## Drosophila melanogaster thoc5 – THO complex subunit 5 [Q9W1F4]

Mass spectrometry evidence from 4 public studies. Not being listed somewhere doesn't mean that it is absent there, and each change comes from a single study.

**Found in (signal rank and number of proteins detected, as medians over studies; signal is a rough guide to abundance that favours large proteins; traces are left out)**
S2R+ cells: rank 1800 of 4200 (1 study)
larva: rank 3500 of 5000 (1 study)
prepupa: rank 4500 of 6900 (1 study)

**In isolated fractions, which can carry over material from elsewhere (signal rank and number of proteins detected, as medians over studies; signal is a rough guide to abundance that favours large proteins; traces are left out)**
embryo, nuclear matrix: rank 190 of 1300 (1 study)
embryo, nucleus: rank 430 of 3600 (1 study)

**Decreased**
Drosophila S2R+ cells; Fl(2)d knockdown vs lacZ control knockdown: 2-fold (n=4)